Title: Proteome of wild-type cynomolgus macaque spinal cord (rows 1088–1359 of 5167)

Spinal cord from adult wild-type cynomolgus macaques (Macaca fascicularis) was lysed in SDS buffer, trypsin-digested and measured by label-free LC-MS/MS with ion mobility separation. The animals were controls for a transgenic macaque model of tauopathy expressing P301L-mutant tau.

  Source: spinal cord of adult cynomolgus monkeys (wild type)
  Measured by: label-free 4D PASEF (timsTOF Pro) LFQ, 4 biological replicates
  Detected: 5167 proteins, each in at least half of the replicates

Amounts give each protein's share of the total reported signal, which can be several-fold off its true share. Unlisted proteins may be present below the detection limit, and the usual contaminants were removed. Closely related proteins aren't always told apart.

gene	protein_name	share (ppm)
COX3	Cytochrome c oxidase subunit 3	84
DYNLL1	Dynein light chain 1, cytoplasmic	84
NUDC	Nuclear migration protein nudC	84
EGM_14190	Proteasome subunit beta	84
RPN1	Dolichyl-diphosphooligosaccharide--protein glycosyltransferase subunit 1	84
EGM_20664	protein-synthesizing GTPase	84
EGM_18694	RNA helicase	84
EGM_08988	Leukocyte activation antigen M6	83
ATOX1	Antioxidant 1 copper chaperone	83
MTSS2	MTSS I-BAR domain containing 2	83
A0A7N9C9C1	Cyclic nucleotide-binding domain-containing protein	83
MYL12B	Myosin light chain 12A	83
EGM_18695	Peripheral plasma membrane protein CASK	83
G7PGB3	Adenosine deaminase	83
PALM	Paralemmin	83
EGM_09067	Guanine nucleotide-binding protein subunit alpha-11	83
PTPN11	protein-tyrosine-phosphatase	82
BLMH	Bleomycin hydrolase	82
DTNA	Dystrobrevin	82
EGM_18888	UDP-N-acetylglucosamine--peptide N-acetylglucosaminyltransferase 110 kDa subunit	82
EGM_20058	Isovaleryl-CoA dehydrogenase, mitochondrial	82
ITGB1	Integrin beta	82
ILF3	Interleukin enhancer binding factor 3	81
AIMP1	Aminoacyl tRNA synthetase complex interacting multifunctional protein 1	81
LMCD1	LIM and cysteine rich domains 1	81
EGM_15382	Non-selective voltage-gated ion channel VDAC1	81
EGM_09405	MHD domain-containing protein	81
VTA1	Vesicle trafficking 1	81
EGM_02670	H15 domain-containing protein	81
EGM_04294	X-ray repair cross-complementing protein 5	81
ATP5F1E	ATP synthase F1 subunit epsilon	80
HINT3	Histidine triad nucleotide binding protein 3	80
EGM_05366	Coronin	80
FAM120A	Family with sequence similarity 120A	80
EGM_19901	26S proteasome non-ATPase regulatory subunit 4	80
EGM_21020	Protein linking IAP with cytoskeleton 1	80
EGM_21253	cytochrome-b5 reductase	79
QKI	QKI, KH domain containing RNA binding	79
DDX6	RNA helicase	79
EGM_04343	Aspartyl aminopeptidase	79
CNTNAP2	Contactin associated protein 2	79
EGM_11890	vesicle-fusing ATPase	79
EGM_02082	1-phosphatidylinositol 4,5-bisphosphate phosphodiesterase gamma	79
FARSB	Phenylalanine--tRNA ligase beta subunit	79
ADAP1	ArfGAP with dual PH domains 1	78
SV2A	Synaptic vesicle glycoprotein 2A	78
EGM_02483	PPM-type phosphatase domain-containing protein	78
EGM_09958	RuvB-like helicase	78
SFXN3	Sidoreflexin	78
SNCB	Beta-synuclein	78
AP3B2	AP-3 complex subunit beta	78
FSD1L	Fibronectin type III and SPRY domain containing 1 like	77
EGM_02910	V-SNARE coiled-coil homology domain-containing protein	77
GPD2	Glycerol-3-phosphate dehydrogenase, mitochondrial	77
PSMA7	Proteasome subunit alpha type	77
CRIP2	Cysteine rich protein 2	77
WNK1	non-specific serine/threonine protein kinase	76
SSBP1	Single stranded DNA binding protein 1	76
HIP1R	Huntingtin interacting protein 1 related	76
PLAA	Phospholipase A-2-activating protein	76
EGM_01110	Protein S100	76
EGM_13128	Dipeptidyl aminopeptidase-like protein 6	76
PCYT2	ethanolamine-phosphate cytidylyltransferase	76
EGM_05145	Ig-like domain-containing protein	76
PSMD5	26S proteasome non-ATPase regulatory subunit 5	76
PSMB3	Proteasome subunit beta	76
I7G7D3	Macaca fascicularis brain cDNA clone: QflA-22502, similar to human caldesmon 1 (CALD1), transcript variant 5, mRNA, RefSeq: NM_033140.2	76
RPS20	Small ribosomal subunit protein uS10	75
UBE2K	E2 ubiquitin-conjugating enzyme	75
GRB2	Growth factor receptor bound protein 2	75
VPS26B	VPS26, retromer complex component B	75
CAMK1D	Calcium/calmodulin dependent protein kinase ID	75
ARL8B	ADP-ribosylation factor-like protein 8B	75
EGM_04290	Fibronectin	75
NCAN	Neurocan	75
MVK	Mevalonate kinase	75
EGM_00545	CTP synthase	75
EGM_05532	Triokinase/FMN cyclase	75
CHL1	Cell adhesion molecule L1 like	75
UBR4	Ubiquitin protein ligase E3 component n-recognin 4	75
EGM_11509	Prealbumin-like fold domain-containing protein	75
EGM_09436	6-phosphogluconolactonase	75
EGM_03338	60S ribosomal protein L7a	75
ACAD9	Acyl-CoA dehydrogenase family member 9	75
CLEC2L	C-type lectin domain family 2 member L	75
MEAK7	MTOR associated protein, eak-7 homolog	74
ASNA1	ATPase ASNA1	74
G8F3I6	EF-hand domain-containing protein	74
AP1B1	AP complex subunit beta	74
EGM_12550	NudC domain-containing protein 3	74
ANKFY1	Ankyrin repeat and FYVE domain containing 1	74
U2SURP	U2 snRNP associated SURP domain containing	74
EGM_06191	Cullin family profile domain-containing protein	74
SLC25A1	Solute carrier family 25 member 1	74
STAM	Signal transducing adapter molecule 1	73
PPP2R5B	Serine/threonine-protein phosphatase 2A 56 kDa regulatory subunit	73
SORBS1	Sorbin and SH3 domain containing 1	73
NCL	Nucleolin	73
CARNS1	Carnosine synthase 1	73
ATP6V1G1	V-type proton ATPase subunit G	73
EGM_15986	Large ribosomal subunit protein uL22	72
SNTB1	Syntrophin beta 1	72
EGM_06022	Protein phosphatase methylesterase 1	72
GNL1	Guanine nucleotide-binding protein-like 1	72
G7PQH9	ATP synthase subunit	72
EGM_15875	Calcium-binding protein CHP	72
EGM_11964	Lysine--tRNA ligase	72
EGM_11357	CASK interacting protein 1	72
MAP2K4	Mitogen-activated protein kinase kinase 4	72
PGP	Phosphoglycolate phosphatase	71
EGM_15374	Cytochrome b-c1 complex subunit 8	71
EGM_01776	FHA domain-containing protein	71
EGM_00278	Multifunctional fusion protein	71
SEC22B	Vesicle-trafficking protein SEC22b	71
TMED10	Transmembrane p24 trafficking protein 10	71
RPS11	Small ribosomal subunit protein uS17	71
EGM_17707	5-oxoprolinase	71
COPS3	COP9 signalosome complex subunit 3	71
NADK2	NAD kinase 2, mitochondrial	71
EGM_15175	Tubulin-specific chaperone A	70
FOLH1	Folate hydrolase 1	70
ADAM10	ADAM metallopeptidase domain 10	70
SLC32A1	Vesicular inhibitory amino acid transporter	70
EGM_13945	Utrophin	70
G7PDB4	Large ribosomal subunit protein uL2	70
STUB1	STIP1 homology and U-box containing protein 1	70
EGM_03749	Actin-related protein 2/3 complex subunit 3	70
HNRNPR	Heterogeneous nuclear ribonucleoprotein R	70
ENOSF1	L-fuconate dehydratase	70
NDUFS4	NADH dehydrogenase [ubiquinone] iron-sulfur protein 4, mitochondrial	70
NCALD	Neurocalcin-delta	70
NDUFC2	NADH dehydrogenase [ubiquinone] 1 subunit C2	70
EGM_11795	Protein NDRG4	69
HAPLN4	Hyaluronan and proteoglycan link protein 4	69
EGM_07034	Adenylate kinase 8	69
EGM_08598	Tripeptidyl-peptidase 2	69
EGM_18752	Pro-SAAS	69
RO60	Ro60, Y RNA binding protein	69
EGM_08919	PH domain leucine-rich repeat-containing protein phosphatase 1	69
AKT3	non-specific serine/threonine protein kinase	69
EGM_13724	Ras-related protein Rab-23	69
EGM_15146	beta-N-acetylhexosaminidase	69
EGM_20493	Large ribosomal subunit protein uL11	69
I7GKJ1	Macaca fascicularis brain cDNA clone: QmoA-10339, similar to human tropomyosin 3 (TPM3), mRNA, RefSeq: NM_153649.2	69
KIF20B	Kinesin family member 20B	69
DDX17	RNA helicase	69
G7PAU2	28S ribosomal protein S36, mitochondrial	68
PHKA1	Phosphorylase b kinase regulatory subunit	68
FSD1	Fibronectin type III and SPRY domain-containing protein 1	68
EGM_19815	AB hydrolase-1 domain-containing protein	68
RARS1	Arginine--tRNA ligase, cytoplasmic	68
G7PYT6	NADH dehydrogenase [ubiquinone] 1 alpha subcomplex subunit 11	68
NAP1L1	Nucleosome assembly protein 1 like 1	68
CTBP1	C-terminal binding protein 1	68
EGM_20443	Ig-like domain-containing protein	68
CPT2	Carnitine O-palmitoyltransferase 2, mitochondrial	68
HNRNPDL	Heterogeneous nuclear ribonucleoprotein D-like	68
ISOC1	Isochorismatase domain containing 1	68
AHSG	Alpha-2-HS-glycoprotein	68
EGM_18359	Leucine-rich repeat protein SHOC-2	68
EGM_18157	HMG box domain-containing protein	68
UBLCP1	Ubiquitin-like domain-containing CTD phosphatase 1	68
EGM_02936	Solute carrier family 2, facilitated glucose transporter member 3	67
UBA3	NEDD8-activating enzyme E1 catalytic subunit	67
EGM_08086	PCI domain-containing protein	67
EGM_10454	SEC7 domain-containing protein	67
RRBP1	Ribosome binding protein 1	67
GMFB	Glia maturation factor	67
RAP2A	Ras-related protein Rap-2	67
DCTN4	Dynactin subunit 4	67
EGM_09154	K Homology domain-containing protein	67
TOMM22	Mitochondrial import receptor subunit TOM22 homolog	66
IAH1	Isoamyl acetate-hydrolyzing esterase 1 homolog	66
EGM_18433	Short/branched chain specific acyl-CoA dehydrogenase, mitochondrial	66
MYL6B	Myosin light chain 6B	66
EGM_13548	SCP domain-containing protein	66
PRXL2A	Macaca fascicularis brain cDNA clone: QorA-13308, similar to human hypothetical protein MGC4248 (MGC4248), mRNA, RefSeq: NM_032333.2	66
CCDC28A	Coiled-coil domain containing 28A	66
MMUT	Methylmalonyl-CoA mutase, mitochondrial	66
MCCC1	Methylcrotonyl-CoA carboxylase subunit 1	66
SAMM50	SAMM50 sorting and assembly machinery component	66
EGM_07163	isoleucine--tRNA ligase	66
ELOA	Elongin-A	66
PPA2	inorganic diphosphatase	66
KPNA4	Importin subunit alpha	66
ATXN10	Ataxin-10	65
EGM_20502	Zinc finger piccolo-type domain-containing protein	65
GSK3B	[tau protein] kinase	65
TIPRL	TIP41-like protein	65
ITSN1	Intersectin 1	65
NDUFS6	NADH dehydrogenase [ubiquinone] iron-sulfur protein 6, mitochondrial	65
EGM_07936	Polymerase I and transcript release factor	65
EGM_18998	Mitochondrial import inner membrane translocase subunit	65
A0A7N9CMS2	palmitoyl-CoA hydrolase	65
G7NV64	Farnesyl pyrophosphate synthase	65
EGM_14635	glucuronosyltransferase	65
HIP1	Huntingtin interacting protein 1	65
PSMC1	Proteasome 26S subunit, ATPase 1	65
VPS11	Vacuolar protein sorting-associated protein 11 homolog	65
SARM1	NAD(+) hydrolase SARM1	64
RDH11	Retinol dehydrogenase 11	64
I7GD06	very-long-chain enoyl-CoA reductase	64
EGM_08309	protein-ribulosamine 3-kinase	64
CRYM	Ketimine reductase mu-crystallin	64
EGM_01504	LRRNT domain-containing protein	64
EGM_00042	Huntington disease protein	64
EGM_03533	Small ribosomal subunit protein uS13	64
EGM_10447	Coiled-coil-helix-coiled-coil-helix domain-containing protein 6	64
EGM_05823	Small ribosomal subunit protein uS15	64
PANK4	4'-phosphopantetheine phosphatase	64
EGM_06770	NIPSNAP domain-containing protein	64
BRSK1	BR serine/threonine kinase 1	64
EGM_09712	40S ribosomal protein S16	64
NEGR1	Neuronal growth regulator 1	64
CALB1	Calbindin	64
EGM_02133	cysteine desulfurase	64
DNAJB11	DnaJ heat shock protein family (Hsp40) member B11	64
RPN2	Dolichyl-diphosphooligosaccharide--protein glycosyltransferase subunit 2	64
PHPT1	14 kDa phosphohistidine phosphatase	64
SGTA	Small glutamine rich tetratricopeptide repeat co-chaperone alpha	64
FUS	FUS RNA binding protein	64
MAT2B	Methionine adenosyltransferase 2 subunit beta	64
PACSIN2	Protein kinase C and casein kinase substrate in neurons 2	64
EGM_15492	Multifunctional fusion protein	63
EGM_18620	Peroxiredoxin-4	63
AMPD2	AMP deaminase	63
CIAPIN1	Anamorsin	63
PSMA4	Proteasome subunit alpha type-4	63
COL1A1	Collagen type I alpha 1 chain	63
ACOT9	Acyl-CoA thioesterase 9	63
EGM_04517	Low molecular weight phosphotyrosine protein phosphatase	63
VPS26A	Macaca fascicularis brain cDNA clone: QflA-17517, similar to human vacuolar protein sorting 26 (yeast) (VPS26), mRNA, RefSeq: NM_004896.2	62
LASP1	LIM and SH3 domain protein 1	62
BPGM	Bisphosphoglycerate mutase	62
EGM_01567	Sushi domain-containing protein	62
PSMC3	Proteasome 26S subunit, ATPase 3	62
EGM_21053	Epoxide hydrolase	62
EPS15	Epidermal growth factor receptor pathway substrate 15	62
ERH	Enhancer of rudimentary homolog	62
EGM_10251	1,4-alpha-glucan branching enzyme	62
EGM_06439	Ig-like domain-containing protein	62
ATP6V1D	V-type proton ATPase subunit D	62
GNA14	G protein subunit alpha 14	62
EGM_01770	Adenylosuccinate synthetase	62
EGM_07309	Complement component 1 Q subcomponent-binding protein, mitochondrial	62
LAMB2	Laminin subunit beta 2	62
A0A2K5X500	40S ribosomal protein S14	61
UQCRH	Cytochrome b-c1 complex subunit 6, mitochondrial	61
OSBP	Oxysterol-binding protein	61
A0A2K5U2Y3	Ig-like domain-containing protein	61
MYO1E	Myosin IE	61
BRK1	BRICK1 subunit of SCAR/WAVE actin nucleating complex	61
STMN2	Stathmin	61
NAXE	NAD(P)H-hydrate epimerase	61
AK4	Adenylate kinase 4, mitochondrial	61
ATP6V0D1	V-type proton ATPase subunit	61
COPS8	COP9 signalosome complex subunit 8	61
GPX1	Glutathione peroxidase	61
EGM_18467	Thioredoxin domain-containing protein	60
ARL6IP5	PRA1 family protein 3	60
LIPE	Hormone-sensitive lipase	60
MYH3	Myosin heavy chain 3	60
A1	CDS	60
CDH2	Cadherin 2	60
PEDS1	Plasmanylethanolamine desaturase 1	60
EGM_12972	Sema domain-containing protein	60
EGM_05676	Rho GTPase-activating protein 1	60
COX7C	Cytochrome c oxidase subunit 7C, mitochondrial	60
PPT1	Palmitoyl-protein thioesterase 1	60
EGM_16999	Inverted formin-2	60
MAGED2	MAGE family member D2	60
NAXD	ATP-dependent (S)-NAD(P)H-hydrate dehydratase	60